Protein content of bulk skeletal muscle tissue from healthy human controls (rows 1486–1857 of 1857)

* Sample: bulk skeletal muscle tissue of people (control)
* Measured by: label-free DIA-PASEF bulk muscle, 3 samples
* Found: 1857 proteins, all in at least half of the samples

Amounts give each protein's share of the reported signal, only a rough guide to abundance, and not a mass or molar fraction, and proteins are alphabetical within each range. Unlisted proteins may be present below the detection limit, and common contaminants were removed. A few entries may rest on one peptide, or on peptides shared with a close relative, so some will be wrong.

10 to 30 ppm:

* AARSD1
* ACTR1B
* ACTR3
* AGK
* AGMAT
* AKAP12
* ALG5
* ANK2
* ANP32A
* AP2S1
* API5
* APMAP
* APOE
* APOO
* APPL1
* ARHGAP1
* ARHGAP17
* ARPC3
* B2M
* BAX
* BCAM
* BCKDK
* BNIP3
* C1QC
* C6orf136
* CA4
* CALD1
* CAP1
* CARD19
* CARHSP1
* CARS2
* CCS
* CD99
* CFHR1
* CHCHD7
* CHMP3
* CHMP4B
* CHTOP
* CKAP4
* CLINT1
* CLTB
* CLYBL
* COL4A2
* CORO1C
* COX17
* CPNE1
* CPPED1
* CRADD
* CTSG
* CUL2
* DAP3
* DCAF8
* DCPS
* DDAH2
* DHODH
* DHRS11
* DMAC2L
* DNAJB4
* DPT
* EFTUD2
* EHD4
* EIF2A
* EIF3F
* EML1
* EML2
* EPB41
* EPN1
* ERAP1
* ERGIC1
* ERP29
* FAM98B
* FARSA
* FKBP2
* FKBP5
* FN3KRP
* FYCO1
* G3BP2
* GART
* GCDH
* GCLM
* GFM1
* GNA11
* GRPEL1
* GSS
* GUF1
* H2AC21
* HACD1
* HAX1
* HBS1L
* HDHD3
* HIKESHI
* HNRNPF
* HNRNPR
* HOMER3
* HPR
* HSPA12B
* HTRA2
* HUWE1
* HYPK
* IGHV3-7
* IGKV1-39
* IMPA2
* ISCA2
* KCTD12
* KHDRBS1
* KIF5B
* KLHL31
* KTN1
* LAMA4
* LARS1
* LASP1
* LDAF1
* LETM1
* LRG1
* LRRC14B
* LYPLAL1
* MAN2C1
* MAP2K2
* MATR3
* MCEE
* METAP1
* MGLL
* MIX23
* MMAB
* MRPL17
* MRPL38
* MRPL4
* MRPS34
* MSRB3
* MT-CYB
* MTAP
* MTDH
* MYH10
* NAP1L1
* NDUFA3
* NDUFAF5
* NDUFAF7
* NEDD8
* NFIC
* NFU1
* NOS1
* NRBP1
* NT5C2
* NUBP2
* NUCB1
* NUP62
* NXN
* OMA1
* OSBP
* OSBPL1A
* OVCA2
* OXCT1
* OXSM
* PAICS
* PAK1
* PBDC1
* PDK2
* PDP1
* PDPR
* PFDN2
* PFKFB1
* PGM3
* PHYH
* POLDIP2
* PPIF
* PPT1
* PRKDC
* PRKN
* PRMT1
* PRXL2A
* RBM38
* RCN2
* RDH14
* RER1
* RETREG1
* RILP
* RNF123
* RPL10
* RPL11
* RPL8
* RPS19
* RPS24
* RPS26
* RUVBL1
* S100A11
* SAR1A
* SBDS
* SCFD1
* SEC31A
* SEPTIN7
* SETD7
* SHMT1
* SIRT2
* SLC16A3
* SLC25A42
* SLC37A4
* SNAP29
* SND1
* SNRPB
* SNRPE
* SNX5
* SPG7
* SPPL2A
* SRP14
* SRSF7
* SSB
* SSR1
* STAT5B
* STOML2
* STRN3
* SUMO1
* SUMO2
* TBRG4
* TFRC
* THY1
* TIMM13
* TJP1
* TMBIM1
* TMEM182
* TMT1A
* TNPO1
* TRIM28
* TSNAX
* TXNDC5
* UBAC1
* UFD1
* UGGT1
* USP15
* USP7
* USP9X
* XPO4
* ZYX

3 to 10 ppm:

* ACAD9
* ACSL4
* ACSS2
* ADIRF
* ALDH1A2
* ALPK3
* AP1M1
* AP2A1
* AP2A2
* APEX1
* ARCN1
* ARIH1
* ARMCX2
* ARPC4
* ASPH
* ATP6V1B2
* AZGP1
* BCKDHA
* BCLAF1
* BCS1L
* C1QA
* C4BPA
* CARNS1
* CD81
* CEFIP
* CELF1
* CFB
* CLASP2
* CNN1
* COPG1
* CSNK1A1
* DARS2
* DDRGK1
* DDX19B
* DDX6
* DENR
* DHRS4
* EIF1AY
* EIF2S2
* EIF4E2
* ENY2
* F12
* FAU
* FBLN1
* FBLN2
* FEM1A
* FKBP7
* FNTA
* FRMD3
* FSD2
* GALK1
* GALM
* GATC
* GFPT1
* GLG1
* GMPR
* GOSR2
* GPC1
* H3-3A
* HMBS
* HSCB
* HTD2
* IBA57
* IGFBP7
* IGLV3-25
* IRGQ
* ITGA1
* KHSRP
* KLC1
* LAMTOR3
* LMAN2L
* LSM8
* MAT2B
* MRPL19
* MRPL30
* MRPL41
* MRPS23
* MTM1
* MVP
* MYO1B
* NARS1
* NBAS
* NDUFAF6
* NHERF2
* NUDCD3
* NUMA1
* NUP133
* NUP98
* PABPN1
* PACSIN2
* PALLD
* PCYT1A
* PELO
* PGM2L1
* PGRMC1
* PLEKHF1
* PON2
* PPIE
* PRKRA
* PUF60
* RBM4
* RCC1
* RHAG
* RPL28
* RPS5
* SCFD2
* SF3B2
* SLC25A24
* SMIM11
* SNX2
* SNX21
* SNX6
* SRSF11
* SSR4
* STAT3
* SULT1A3
* SURF4
* TBCE
* TKT
* TOR1AIP1
* TPPP
* TPR
* TRMT10C
* TUBG1
* UBAP2
* UBE2F
* UBE2H
* USP47
* VCAN
* VPS13C
* WDR37
* YWHAQ
* ZBTB8OS

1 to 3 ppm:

* ACHE
* EMILIN1
* IGKV3D-15
* SULT1A1

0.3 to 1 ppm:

* GTPBP10
* PUM1
* SMAP1